**KAR3 Kinesin-like protein KAR3 in Saccharomyces cerevisiae**

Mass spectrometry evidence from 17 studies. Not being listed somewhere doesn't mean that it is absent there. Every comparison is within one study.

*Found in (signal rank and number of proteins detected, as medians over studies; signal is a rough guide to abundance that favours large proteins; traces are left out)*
cultured cells  #1900 of 3700 (12 studies, middle half 1700 to 2100)

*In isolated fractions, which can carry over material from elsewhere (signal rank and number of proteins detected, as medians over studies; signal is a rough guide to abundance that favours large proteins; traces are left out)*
cultured cells, chromatin  #190 of 4300 (2 studies, 79 to 300)

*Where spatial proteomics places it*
nucleus  yeast cells

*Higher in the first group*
spe1 deletion vs wild type, both under 6 h nitrogen starvation, in Saccharomyces cerevisiae BY4741 yeast cells: 2.1-fold (n=4)
8 mM DTT (2 h) vs untreated, in whole-cell homogenate of Saccharomyces cerevisiae (strain SSY122) cells grown in SCD medium: quantified only in DTT (n=3)

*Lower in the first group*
Zeocin vs untreated, in arp8 deletion cells, in whole-cell extract of alpha-factor G1-arrested Saccharomyces cerevisiae cells: 1.4-fold (n=3)

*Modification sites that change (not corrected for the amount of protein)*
S21 phosphorylation (P17119): nitrogen starvation vs exponential growth, wild type, in Saccharomyces cerevisiae wild-type cells grown in synthetic dextrose complete medium: 1.6-fold lower (n=6)
S21 phosphorylation (P17119): starvation vs exponential growth, in Saccharomyces cerevisiae BY4741 cells: quantified only in Exponential (n=2)
S61 phosphorylation (P17119): nitrogen starvation vs exponential growth, wild type, in Saccharomyces cerevisiae wild-type cells grown in synthetic dextrose complete medium: 1.9-fold lower (n=6)
S66 phosphorylation (P17119): heat shock vs exponential growth, both untreated, in Saccharomyces cerevisiae cells grown in SD medium: quantified only in exponential untreated (n=3)
S66 phosphorylation (P17119): starvation vs exponential growth, in Saccharomyces cerevisiae BY4741 cells: quantified only in Exponential (n=2)
S68 phosphorylation (P17119): 8 days of starvation vs exponential growth, both untreated, in Saccharomyces cerevisiae cells grown in SD medium: 14-fold lower (n=3)
S68 phosphorylation (P17119): heat shock vs exponential growth, both untreated, in Saccharomyces cerevisiae cells grown in SD medium: 4.4-fold lower (n=3)
T19 phosphorylation (P17119): starvation vs exponential growth, in Saccharomyces cerevisiae BY4741 cells: quantified only in Exponential (n=2)